# Protein content of whole brain from 5xFAD mice in a Kv1.3 blocker study (rows 1–363 of 6915)

Whole brain tissue was profiled from 5xFAD mice, a model of Alzheimer's disease amyloid pathology. These mice carry mutant human APP and PSEN1 transgenes and develop amyloid-beta plaques early in life. Some mice were treated for three months with blockers of Kv1.3, a voltage-gated potassium channel expressed by microglia: either the small molecule PAP-1 or the peptide ShK-223. This list pools control and treated animals to show overall brain protein abundance.

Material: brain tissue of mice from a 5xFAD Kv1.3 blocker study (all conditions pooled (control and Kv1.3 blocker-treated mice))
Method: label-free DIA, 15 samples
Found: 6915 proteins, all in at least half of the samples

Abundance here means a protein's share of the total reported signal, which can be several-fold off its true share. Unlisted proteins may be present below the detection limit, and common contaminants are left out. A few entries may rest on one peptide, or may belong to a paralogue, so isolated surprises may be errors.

| rank | gene | name | share (%) |
| --- | --- | --- | --- |
| 1 | Tuba4a | Tubulin alpha-4A chain | 2.4 |
| 2 | Tuba1c | Tubulin alpha-1C chain | 1.9 |
| 3 | App | Amyloid-beta precursor protein | 1.8 |
| 4 | Mbp | Myelin basic protein | 1.7 |
| 5 | Gapdh | Glyceraldehyde-3-phosphate dehydrogenase | 1.6 |
| 6 | Plp1 | Myelin proteolipid protein | 1.3 |
| 7 | Tubb6 | Tubulin beta-6 chain | 1.1 |
| 8 | Ywhae | 14-3-3 protein epsilon | 0.94 |
| 9 | Tubb5 | Tubulin beta-5 chain | 0.91 |
| 10 | Rack1 | Small ribosomal subunit protein RACK1 | 0.86 |
| 11 | Ckb | Creatine kinase B-type | 0.85 |
| 12 | Tubb3 | Tubulin beta-3 chain | 0.84 |
| 13 | Rps27a | Ubiquitin-ribosomal protein eS31 fusion protein | 0.79 |
| 14 | Aldoa | Fructose-bisphosphate aldolase A | 0.79 |
| 15 | Tubb4a | Tubulin beta-4A chain | 0.71 |
| 16 | Slc25a5 | ADP/ATP translocase 2 | 0.69 |
| 17 | Atp1a2 | Sodium/potassium-transporting ATPase subunit alpha-2 | 0.66 |
| 18 | Ywhaz | 14-3-3 protein zeta/delta | 0.65 |
| 19 | Slc1a2 | Excitatory amino acid transporter 2 | 0.64 |
| 20 | Atp1a1 | Sodium/potassium-transporting ATPase subunit alpha-1 | 0.64 |
| 21 | Eno1 | Alpha-enolase | 0.61 |
| 22 | H2bc14/H2bc18/H2bc4/… | Histone H2B type 1-M | 0.61 |
| 23 | Ywhag | 14-3-3 protein gamma | 0.6 |
| 24 | Atp1b1 | Sodium/potassium-transporting ATPase subunit beta-1 | 0.58 |
| 25 | Dpysl2 | Dihydropyrimidinase-related protein 2 | 0.55 |
| 26 | Tubb2a | Tubulin beta-2A chain | 0.54 |
| 27 | H2ac21 | Histone H2A type 2-B | 0.53 |
| 28 | Pkm | Pyruvate kinase PKM | 0.51 |
| 29 | Ppia | Peptidyl-prolyl cis-trans isomerase A | 0.49 |
| 30 | Sncb | Beta-synuclein | 0.48 |
| 31 | Sod1 | Superoxide dismutase [Cu-Zn] | 0.48 |
| 32 | Gnao1 | Guanine nucleotide-binding protein G(o) subunit alpha | 0.45 |
| 33 | Gnb4 | Guanine nucleotide-binding protein subunit beta-4 | 0.45 |
| 34 | Tpi1 | Triosephosphate isomerase | 0.43 |
| 35 | Hspa8 | Heat shock cognate 71 kDa protein | 0.39 |
| 36 | Eef1a2 | Elongation factor 1-alpha 2 | 0.39 |
| 37 | Camk2a | Calcium/calmodulin-dependent protein kinase type II subunit alpha | 0.36 |
| 38 | Atp1a3 | Sodium/potassium-transporting ATPase subunit alpha-3 | 0.36 |
| 39 | Crmp1 | Dihydropyrimidinase-related protein 1 | 0.35 |
| 40 | Eno2 | Gamma-enolase | 0.35 |
| 41 | Tubb4b | Tubulin beta-4B chain | 0.35 |
| 42 | Tuba8 | Tubulin alpha-8 chain | 0.34 |
| 43 | Rpl7 | Large ribosomal subunit protein uL30 | 0.34 |
| 44 | Slc25a4 | ADP/ATP translocase 1 | 0.33 |
| 45 | Hspa5 | Endoplasmic reticulum chaperone BiP | 0.31 |
| 46 | Glul | Glutamine synthetase | 0.31 |
| 47 | H2ac11/H2ac12/H2ac13/… | Histone H2A type 1-G | 0.3 |
| 48 | Vdac1 | Non-selective voltage-gated ion channel VDAC1 | 0.3 |
| 49 | Gpm6a | Neuronal membrane glycoprotein M6-a | 0.29 |
| 50 | Syn1 | Synapsin-1 | 0.29 |
| 51 | Syp | Synaptophysin | 0.29 |
| 52 | Basp1 | Brain acid soluble protein 1 | 0.28 |
| 53 | Snca | Alpha-synuclein | 0.28 |
| 54 | Prkaca | cAMP-dependent protein kinase catalytic subunit alpha | 0.28 |
| 55 | Osbpl1a | Oxysterol-binding protein-related protein 1 | 0.28 |
| 56 | Cfl1 | Cofilin-1 | 0.27 |
| 57 | Uchl1 | Ubiquitin carboxyl-terminal hydrolase isozyme L1 | 0.26 |
| 58 | Thy1 | Thy-1 membrane glycoprotein | 0.26 |
| 59 | Hsp90ab1 | Heat shock protein HSP 90-beta | 0.26 |
| 60 | Syn2 | Synapsin-2 | 0.26 |
| 61 | H4c1 | Histone H4 | 0.25 |
| 62 | Cfl2 | Cofilin-2 | 0.24 |
| 63 | Cltc | Clathrin heavy chain 1 | 0.24 |
| 64 | H3-3a/H3-5 | Histone H3.3 | 0.24 |
| 65 | Rtn3 | Reticulon-3 | 0.24 |
| 66 | Stk24 | Serine/threonine-protein kinase 24 | 0.24 |
| 67 | Calm1/Calm2/Calm3 | Calmodulin-1 | 0.23 |
| 68 | Pebp1 | Phosphatidylethanolamine-binding protein 1 | 0.23 |
| 69 | Gabra6 | Gamma-aminobutyric acid receptor subunit alpha-6 | 0.22 |
| 70 | Pgk1 | Phosphoglycerate kinase 1 | 0.22 |
| 71 | Pgam1 | Phosphoglycerate mutase 1 | 0.22 |
| 72 | Mtco2 | Cytochrome c oxidase subunit 2 | 0.22 |
| 73 | Ldhb | L-lactate dehydrogenase B chain | 0.21 |
| 74 | Psmb4 | Proteasome subunit beta type-4 | 0.21 |
| 75 | Msr1 | Macrophage scavenger receptor types I and II | 0.2 |
| 76 | Ddx1 | ATP-dependent RNA helicase DDX1 | 0.2 |
| 77 | Stxbp1 | Syntaxin-binding protein 1 | 0.2 |
| 78 | Syt1 | Synaptotagmin-1 | 0.2 |
| 79 | Gfap | Glial fibrillary acidic protein | 0.19 |
| 80 | Bbs5 | BBSome complex member BBS5 | 0.19 |
| 81 | Atp6v1a | V-type proton ATPase catalytic subunit A | 0.19 |
| 82 | Slc1a3 | Excitatory amino acid transporter 1 | 0.19 |
| 83 | Igll1 | Immunoglobulin lambda-like polypeptide 1 | 0.19 |
| 84 | Slc25a3 | Solute carrier family 25 member 3 | 0.18 |
| 85 | Ywhab | 14-3-3 protein beta/alpha | 0.18 |
| 86 | Vamp2 | Vesicle-associated membrane protein 2 | 0.18 |
| 87 | Cox6b1 | Cytochrome c oxidase subunit 6B1 | 0.18 |
| 88 | Prdx6 | Peroxiredoxin-6 | 0.18 |
| 89 | Dnm1 | Dynamin-1 | 0.17 |
| 90 | Apoe | Apolipoprotein E | 0.17 |
| 91 | Guk1 | Guanylate kinase | 0.17 |
| 92 | Nefm | Neurofilament medium polypeptide | 0.17 |
| 93 | Rab3a | Ras-related protein Rab-3A | 0.17 |
| 94 | Tppp | Tubulin polymerization-promoting protein | 0.16 |
| 95 | Gnb1 | Guanine nucleotide-binding protein G(I)/G(S)/G(T) subunit beta-1 | 0.16 |
| 96 | Eef1a1 | Elongation factor 1-alpha 1 | 0.16 |
| 97 | Stx1b | Syntaxin-1B | 0.15 |
| 98 | Arl2bp | ADP-ribosylation factor-like protein 2-binding protein | 0.15 |
| 99 | Cldn11 | Claudin-11 | 0.15 |
| 100 | Gabra1 | Gamma-aminobutyric acid receptor subunit alpha-1 | 0.15 |
| 101 | Mrpl12 | Large ribosomal subunit protein bL12m | 0.15 |
| 102 | Prxl2b | Prostamide/prostaglandin F synthase | 0.15 |
| 103 | Ndufa4 | Cytochrome c oxidase subunit NDUFA4 | 0.15 |
| 104 | Gpi | Glucose-6-phosphate isomerase | 0.15 |
| 105 | Rtn1 | Reticulon-1 | 0.15 |
| 106 | Rab33a | Ras-related protein Rab-33A | 0.14 |
| 107 | Fkbp1a | Peptidyl-prolyl cis-trans isomerase FKBP1A | 0.14 |
| 108 | Mapt | Microtubule-associated protein tau | 0.14 |
| 109 | Nsf | Vesicle-fusing ATPase | 0.14 |
| 110 | Tuba3a | Tubulin alpha-3 chain | 0.14 |
| 111 | Atp1b2 | Sodium/potassium-transporting ATPase subunit beta-2 | 0.14 |
| 112 | Hk1 | Hexokinase-1 | 0.14 |
| 113 | Ldha | L-lactate dehydrogenase A chain | 0.14 |
| 114 | Vdac2 | Non-selective voltage-gated ion channel VDAC2 | 0.14 |
| 115 | Ppp3ca | Protein phosphatase 3 catalytic subunit alpha | 0.14 |
| 116 | Mea1 | Male-enhanced antigen 1 | 0.14 |
| 117 | Txndc17 | Thioredoxin domain-containing protein 17 | 0.14 |
| 118 | Nefl | Neurofilament light polypeptide | 0.13 |
| 119 | Ywhah | 14-3-3 protein eta | 0.13 |
| 120 | Ass1 | Argininosuccinate synthase | 0.13 |
| 121 | Ppp3r1 | Calcineurin subunit B type 1 | 0.13 |
| 122 | Sncg | Gamma-synuclein | 0.13 |
| 123 | Hsp90b1 | Endoplasmin | 0.13 |
| 124 | Ca13 | Carbonic anhydrase 13 | 0.13 |
| 125 | Alx4 | Homeobox protein aristaless-like 4 | 0.13 |
| 126 | Rab10 | Ras-related protein Rab-10 | 0.13 |
| 127 | Sumo1 | Small ubiquitin-related modifier 1 | 0.13 |
| 128 | Aldoc | Fructose-bisphosphate aldolase C | 0.13 |
| 129 | Gstm3 | Glutathione S-transferase Mu 3 | 0.13 |
| 130 | Vdac3 | Non-selective voltage-gated ion channel VDAC3 | 0.12 |
| 131 | Wbp2 | WW domain-binding protein 2 | 0.12 |
| 132 | Sh3gl2 | Endophilin-A1 | 0.12 |
| 133 | Arf2 | ADP-ribosylation factor 2 | 0.12 |
| 134 | Arf5 | ADP-ribosylation factor 5 | 0.12 |
| 135 | Gnb2 | Guanine nucleotide-binding protein G(I)/G(S)/G(T) subunit beta-2 | 0.12 |
| 136 | Gap43 | Neuromodulin | 0.12 |
| 137 | Gstp1 | Glutathione S-transferase P 1 | 0.11 |
| 138 | Snap25 | Synaptosomal-associated protein 25 | 0.11 |
| 139 | Pfn2 | Profilin-2 | 0.11 |
| 140 | Ppp2r1a | Serine/threonine-protein phosphatase 2A 65 kDa regulatory subunit A alpha isoform | 0.11 |
| 141 | Atp2b1 | Plasma membrane calcium-transporting ATPase 1 | 0.11 |
| 142 | Rac2 | Ras-related C3 botulinum toxin substrate 2 | 0.11 |
| 143 | Nme2 | Nucleoside diphosphate kinase B | 0.11 |
| 144 | Mpc2 | Mitochondrial pyruvate carrier 2 | 0.11 |
| 145 | Prdx2 | Peroxiredoxin-2 | 0.11 |
| 146 | Prdx1 | Peroxiredoxin-1 | 0.11 |
| 147 | Cbln4 | Cerebellin-4 | 0.11 |
| 148 | Atp2b2 | Plasma membrane calcium-transporting ATPase 2 | 0.11 |
| 149 | Myh10 | Myosin-10 | 0.11 |
| 150 | Gdi1 | Rab GDP dissociation inhibitor alpha | 0.1 |
| 151 | Gdi2 | Rab GDP dissociation inhibitor beta | 0.1 |
| 152 | Map2 | Microtubule-associated protein 2 | 0.1 |
| 153 | Atp6v1e1 | V-type proton ATPase subunit E 1 | 0.1 |
| 154 | Hsp90aa1 | Heat shock protein HSP 90-alpha | 0.1 |
| 155 | Ywhaq | 14-3-3 protein theta | 0.1 |
| 156 | Defb6 | Beta-defensin 6 | 0.1 |
| 157 | Plaur | Urokinase plasminogen activator surface receptor | 0.1 |
| 158 | Pkia | cAMP-dependent protein kinase inhibitor alpha | 0.1 |
| 159 | Plscr2 | Phospholipid scramblase 2 | 0.1 |
| 160 | Aqp4 | Aquaporin-4 | 0.099 |
| 161 | Dnaja1 | DnaJ homolog subfamily A member 1 | 0.099 |
| 162 | Gstm5 | Glutathione S-transferase Mu 5 | 0.099 |
| 163 | Hnrnpa2b1 | Heterogeneous nuclear ribonucleoproteins A2/B1 | 0.097 |
| 164 | Map1lc3a | Microtubule-associated protein 1 light chain 3 alpha | 0.097 |
| 165 | Snap91 | Clathrin coat assembly protein AP180 | 0.096 |
| 166 | Arhgdia | Rho GDP-dissociation inhibitor 1 | 0.096 |
| 167 | Camk2b | Calcium/calmodulin-dependent protein kinase type II subunit beta | 0.096 |
| 168 | Cap2 | Adenylyl cyclase-associated protein 2 | 0.096 |
| 169 | Ddx5 | Probable ATP-dependent RNA helicase DDX5 | 0.095 |
| 170 | Slc25a11 | Mitochondrial 2-oxoglutarate/malate carrier protein | 0.095 |
| 171 | Septin5 | Septin-5 | 0.094 |
| 172 | Stx1a | Syntaxin-1A | 0.093 |
| 173 | U2af2 | Splicing factor U2AF 65 kDa subunit | 0.093 |
| 174 | Vsnl1 | Visinin-like protein 1 | 0.093 |
| 175 | Gstm1 | Glutathione S-transferase Mu 1 | 0.092 |
| 176 | Hoxb8 | Homeobox protein Hox-B8 | 0.092 |
| 177 | Napb | Beta-soluble NSF attachment protein | 0.091 |
| 178 | Slc17a7 | Vesicular glutamate transporter 1 | 0.091 |
| 179 | Atp6v0d1 | V-type proton ATPase subunit d 1 | 0.091 |
| 180 | Ap2m1 | AP-2 complex subunit mu | 0.09 |
| 181 | Cplx1 | Complexin-1 | 0.089 |
| 182 | Tmem135 | Transmembrane protein 135 | 0.089 |
| 183 | Ap2b1 | AP-2 complex subunit beta | 0.088 |
| 184 | Mark2 | Serine/threonine-protein kinase MARK2 | 0.088 |
| 185 | Syngr3 | Synaptogyrin-3 | 0.087 |
| 186 | Nme1 | Nucleoside diphosphate kinase A | 0.087 |
| 187 | Ctla2a | Protein CTLA-2-alpha | 0.087 |
| 188 | Il27 | Interleukin-27 subunit alpha | 0.086 |
| 189 | Cplx2 | Complexin-2 | 0.086 |
| 190 | Dbi | Acyl-CoA-binding protein | 0.086 |
| 191 | Dlg4 | Disks large homolog 4 | 0.085 |
| 192 | Ca2 | Carbonic anhydrase 2 | 0.085 |
| 193 | Rpl30 | Large ribosomal subunit protein eL30 | 0.084 |
| 194 | Septin7 | Septin-7 | 0.084 |
| 195 | Sall3 | Sal-like protein 3 | 0.083 |
| 196 | Ncald | Neurocalcin-delta | 0.082 |
| 197 | Ndrg2 | Protein NDRG2 | 0.082 |
| 198 | Vps35 | Vacuolar protein sorting-associated protein 35 | 0.081 |
| 199 | Gas2 | Growth arrest-specific protein 2 | 0.08 |
| 200 | Stmn1 | Stathmin | 0.079 |
| 201 | Acot7 | Cytosolic acyl coenzyme A thioester hydrolase | 0.079 |
| 202 | Cend1 | Cell cycle exit and neuronal differentiation protein 1 | 0.079 |
| 203 | Txn | Thioredoxin | 0.078 |
| 204 | Ap2s1 | AP-2 complex subunit sigma | 0.077 |
| 205 | Hint1 | Adenosine 5'-monophosphoramidase HINT1 | 0.077 |
| 206 | Atp6v0c | V-type proton ATPase 16 kDa proteolipid subunit c | 0.076 |
| 207 | Smad2 | Mothers against decapentaplegic homolog 2 | 0.076 |
| 208 | Ap1b1 | AP-1 complex subunit beta-1 | 0.076 |
| 209 | Bin1 | Myc box-dependent-interacting protein 1 | 0.076 |
| 210 | Septin3 | Neuronal-specific septin-3 | 0.074 |
| 211 | Golga3 | Golgin subfamily A member 3 | 0.074 |
| 212 | Atp6v0a1 | V-type proton ATPase 116 kDa subunit a 1 | 0.074 |
| 213 | Septin8 | Septin-8 | 0.073 |
| 214 | Erp29 | Endoplasmic reticulum resident protein 29 | 0.073 |
| 215 | Map1a | Microtubule-associated protein 1A | 0.073 |
| 216 | H1-2 | Histone H1.2 | 0.073 |
| 217 | Ina | Alpha-internexin | 0.072 |
| 218 | Cisd1 | CDGSH iron-sulfur domain-containing protein 1 | 0.071 |
| 219 | Tkt | Transketolase | 0.071 |
| 220 | Rnf183 | E3 ubiquitin-protein ligase RNF183 | 0.071 |
| 221 | Nup85 | Nuclear pore complex protein Nup85 | 0.071 |
| 222 | Mif | Macrophage migration inhibitory factor | 0.071 |
| 223 | Acyp1 | Acylphosphatase-1 | 0.071 |
| 224 | Park7 | Parkinson disease protein 7 homolog | 0.071 |
| 225 | Gfpt1 | Glutamine--fructose-6-phosphate aminotransferase [isomerizing] 1 | 0.071 |
| 226 | Dnajc5 | DnaJ homolog subfamily C member 5 | 0.07 |
| 227 | Nrgn | Neurogranin | 0.07 |
| 228 | Pacsin1 | Protein kinase C and casein kinase substrate in neurons protein 1 | 0.069 |
| 229 | Gria1 | Glutamate receptor 1 | 0.068 |
| 230 | Ilf2 | Interleukin enhancer-binding factor 2 | 0.068 |
| 231 | Cox6c | Cytochrome c oxidase subunit 6C | 0.068 |
| 232 | Tbcb | Tubulin-folding cofactor B | 0.068 |
| 233 | Ahcyl1 | S-adenosylhomocysteine hydrolase-like protein 1 | 0.067 |
| 234 | Ntm | Neurotrimin | 0.067 |
| 235 | Kpnb1 | Importin subunit beta-1 | 0.066 |
| 236 | Nras | GTPase NRas | 0.066 |
| 237 | Tpm1 | Tropomyosin alpha-1 chain | 0.066 |
| 238 | Ncam1 | Neural cell adhesion molecule 1 | 0.066 |
| 239 | Rnmt | mRNA cap guanine-N(7) methyltransferase | 0.066 |
| 240 | Cdc42 | Cell division control protein 42 homolog | 0.065 |
| 241 | Arhgap32 | Rho GTPase-activating protein 32 | 0.065 |
| 242 | Tbc1d9 | TBC1 domain family member 9 | 0.065 |
| 243 | Hpcal4 | Hippocalcin-like protein 4 | 0.065 |
| 244 | Atp6v1h | V-type proton ATPase subunit H | 0.064 |
| 245 | Unc5c | Netrin receptor UNC5C | 0.064 |
| 246 | Marcks | Myristoylated alanine-rich C-kinase substrate | 0.064 |
| 247 | Ran | GTP-binding nuclear protein Ran | 0.063 |
| 248 | Cntn1 | Contactin-1 | 0.063 |
| 249 | Rfc2 | Replication factor C subunit 2 | 0.063 |
| 250 | Clta | Clathrin light chain A | 0.063 |
| 251 | Syngr1 | Synaptogyrin-1 | 0.063 |
| 252 | Tubal3 | Tubulin alpha chain-like 3 | 0.063 |
| 253 | Hecw2 | E3 ubiquitin-protein ligase HECW2 | 0.062 |
| 254 | Ppa1 | Inorganic pyrophosphatase | 0.062 |
| 255 | Mog | Myelin-oligodendrocyte glycoprotein | 0.062 |
| 256 | Ap2a1 | AP-2 complex subunit alpha-1 | 0.062 |
| 257 | Cers4 | Ceramide synthase 4 | 0.062 |
| 258 | Ncdn | Neurochondrin | 0.061 |
| 259 | Rps7 | Small ribosomal subunit protein eS7 | 0.061 |
| 260 | Uqcrb | Cytochrome b-c1 complex subunit 7 | 0.061 |
| 261 | Gpm6b | Neuronal membrane glycoprotein M6-b | 0.061 |
| 262 | Ube2n | Ubiquitin-conjugating enzyme E2 N | 0.06 |
| 263 | Slc25a18 | Mitochondrial glutamate carrier 2 | 0.06 |
| 264 | Fgf4 | Fibroblast growth factor 4 | 0.06 |
| 265 | Ube2v1 | Ubiquitin-conjugating enzyme E2 variant 1 | 0.059 |
| 266 | Gnb1l | Guanine nucleotide-binding protein subunit beta-like protein 1 | 0.059 |
| 267 | Rgs11 | Regulator of G-protein signaling 11 | 0.059 |
| 268 | Cdk5r1 | Cyclin-dependent kinase 5 activator 1 | 0.058 |
| 269 | Pura | Transcriptional activator protein Pur-alpha | 0.058 |
| 270 | Dmxl2 | DmX-like protein 2 | 0.058 |
| 271 | Tnr | Tenascin-R | 0.058 |
| 272 | Rac1 | Ras-related C3 botulinum toxin substrate 1 | 0.058 |
| 273 | Rab1b | Ras-related protein Rab-1B | 0.058 |
| 274 | Cops2 | COP9 signalosome complex subunit 2 | 0.057 |
| 275 | Dnajc11 | DnaJ homolog subfamily C member 11 | 0.057 |
| 276 | Cltb | Clathrin light chain B | 0.057 |
| 277 | Pfn1 | Profilin-1 | 0.056 |
| 278 | Ptgds | Prostaglandin-H2 D-isomerase | 0.056 |
| 279 | Nptn | Neuroplastin | 0.056 |
| 280 | Slc3a2 | Amino acid transporter heavy chain SLC3A2 | 0.055 |
| 281 | Ptprz1 | Receptor-type tyrosine-protein phosphatase zeta | 0.055 |
| 282 | Nipsnap2 | Protein NipSnap homolog 2 | 0.055 |
| 283 | Actn4 | Alpha-actinin-4 | 0.055 |
| 284 | Serpine2 | Glia-derived nexin | 0.055 |
| 285 | Crym | Ketimine reductase mu-crystallin | 0.054 |
| 286 | Actn1 | Alpha-actinin-1 | 0.054 |
| 287 | Pdcd6ip | Programmed cell death 6-interacting protein | 0.054 |
| 288 | Dlx6 | Homeobox protein DLX-6 | 0.054 |
| 289 | Amph | Amphiphysin | 0.054 |
| 290 | Pdlim1 | PDZ and LIM domain protein 1 | 0.054 |
| 291 | Canx | Calnexin | 0.054 |
| 292 | Rab1a | Ras-related protein Rab-1A | 0.053 |
| 293 | H1-4 | Histone H1.4 | 0.053 |
| 294 | Nipsnap1 | Protein NipSnap homolog 1 | 0.053 |
| 295 | Rtn4 | Reticulon-4 | 0.053 |
| 296 | Dnajc6 | Auxilin | 0.053 |
| 297 | Septin11 | Septin-11 | 0.053 |
| 298 | Sec31a | Protein transport protein Sec31A | 0.052 |
| 299 | Wdr1 | WD repeat-containing protein 1 | 0.052 |
| 300 | Rab4a | Ras-related protein Rab-4A | 0.052 |
| 301 | Rab2a | Ras-related protein Rab-2A | 0.051 |
| 302 | Slc25a22 | Mitochondrial glutamate carrier 1 | 0.051 |
| 303 | Ca12 | Carbonic anhydrase 12 | 0.051 |
| 304 | Rab5c | Ras-related protein Rab-5C | 0.05 |
| 305 | Ube2e3 | Ubiquitin-conjugating enzyme E2 E3 | 0.05 |
| 306 | Uba1 | Ubiquitin-like modifier-activating enzyme 1 | 0.05 |
| 307 | Fscn1 | Fascin | 0.05 |
| 308 | Map2k1 | Dual specificity mitogen-activated protein kinase kinase 1 | 0.05 |
| 309 | Rph3a | Rabphilin-3A | 0.05 |
| 310 | Cenpq | Centromere protein Q | 0.05 |
| 311 | Tpt1 | Translationally-controlled tumor protein | 0.05 |
| 312 | Rap1gds1 | Rap1 GTPase-GDP dissociation stimulator 1 | 0.05 |
| 313 | Gria2 | Glutamate receptor 2 | 0.049 |
| 314 | Map6 | Microtubule-associated protein 6 | 0.049 |
| 315 | Sv2a | Synaptic vesicle glycoprotein 2A | 0.049 |
| 316 | Tagln3 | Transgelin-3 | 0.049 |
| 317 | Rab11b | Ras-related protein Rab-11B | 0.049 |
| 318 | Efhd2 | EF-hand domain-containing protein D2 | 0.048 |
| 319 | Rps20 | Small ribosomal subunit protein uS10 | 0.048 |
| 320 | Cnrip1 | CB1 cannabinoid receptor-interacting protein 1 | 0.048 |
| 321 | Tssk3 | Testis-specific serine/threonine-protein kinase 3 | 0.048 |
| 322 | Spx | Spexin | 0.048 |
| 323 | Mtpn | Myotrophin | 0.048 |
| 324 | Vapa | Vesicle-associated membrane protein-associated protein A | 0.048 |
| 325 | Ndufa8 | NADH dehydrogenase [ubiquinone] 1 alpha subcomplex subunit 8 | 0.048 |
| 326 | Phyhip | Phytanoyl-CoA hydroxylase-interacting protein | 0.048 |
| 327 | Hnrnpd | Heterogeneous nuclear ribonucleoprotein D0 | 0.048 |
| 328 | Septin6 | Septin-6 | 0.048 |
| 329 | Sirpa | Tyrosine-protein phosphatase non-receptor type substrate 1 | 0.047 |
| 330 | Ctsd | Cathepsin D | 0.047 |
| 331 | Prkcg | Protein kinase C gamma type | 0.047 |
| 332 | Ak1 | Adenylate kinase isoenzyme 1 | 0.047 |
| 333 | Ogdh | 2-oxoglutarate dehydrogenase complex component E1 | 0.047 |
| 334 | Ppp1r9b | Neurabin-2 | 0.047 |
| 335 | Mapk1 | Mitogen-activated protein kinase 1 | 0.046 |
| 336 | Fth1 | Ferritin heavy chain | 0.046 |
| 337 | Gda | Guanine deaminase | 0.046 |
| 338 | Calb2 | Calretinin | 0.046 |
| 339 | Atp6v1g2 | V-type proton ATPase subunit G 2 | 0.046 |
| 340 | Ccdc167 | Coiled-coil domain-containing protein 167 | 0.046 |
| 341 | Mal2 | Protein MAL2 | 0.045 |
| 342 | Ghitm | Growth hormone-inducible transmembrane protein | 0.045 |
| 343 | Pdia3 | Protein disulfide-isomerase A3 | 0.045 |
| 344 | Stmn3 | Stathmin-3 | 0.045 |
| 345 | Hnrnpk | Heterogeneous nuclear ribonucleoprotein K | 0.045 |
| 346 | Sfxn3 | Sideroflexin-3 | 0.044 |
| 347 | Coro1a | Coronin-1A | 0.044 |
| 348 | Hint3 | Adenosine 5'-monophosphoramidase HINT3 | 0.044 |
| 349 | Vcp | Transitional endoplasmic reticulum ATPase | 0.044 |
| 350 | Ang3 | Angiogenin-3 | 0.044 |
| 351 | Cacna2d3 | Voltage-dependent calcium channel subunit alpha-2/delta-3 | 0.044 |
| 352 | Vim | Vimentin | 0.044 |
| 353 | Hmgb1 | High mobility group protein B1 | 0.044 |
| 354 | Slc6a1 | Sodium- and chloride-dependent GABA transporter 1 | 0.044 |
| 355 | Rab14 | Ras-related protein Rab-14 | 0.044 |
| 356 | Bsg | Basigin | 0.044 |
| 357 | Pcp4 | Calmodulin regulator protein PCP4 | 0.044 |
| 358 | Calr | Calreticulin | 0.043 |
| 359 | Acot13 | Acyl-coenzyme A thioesterase 13 | 0.043 |
| 360 | Nfasc | Neurofascin | 0.043 |
| 361 | Wdr48 | WD repeat-containing protein 48 | 0.043 |
| 362 | Rhoa | Transforming protein RhoA | 0.043 |
| 363 | Phf24 | PHD finger protein 24 | 0.043 |

Tubulins, glycolytic enzymes, 14-3-3 proteins, sodium/potassium ATPase subunits and the myelin proteins Mbp and Plp1 lead the list, as expected for brain tissue that includes white matter. The astrocytic glutamate transporter Slc1a2 and glutamine synthetase are also prominent. Amyloid-beta precursor protein ranks unusually high, most likely because the human APP transgene is overexpressed and shares peptides with the mouse protein.